== Felis catus EIF3E (Eukaryotic translation initiation factor 3 subunit E) [A0A337SLK6] ==

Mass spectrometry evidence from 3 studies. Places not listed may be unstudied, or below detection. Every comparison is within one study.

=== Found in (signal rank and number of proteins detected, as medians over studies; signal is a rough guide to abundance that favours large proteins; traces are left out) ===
- skeletal muscle; no. 970 of 2100 (1 study)
- renal cortex; no. 1600 of 2600 (1 study)
- oocytes; no. 2000 of 3200 (1 study)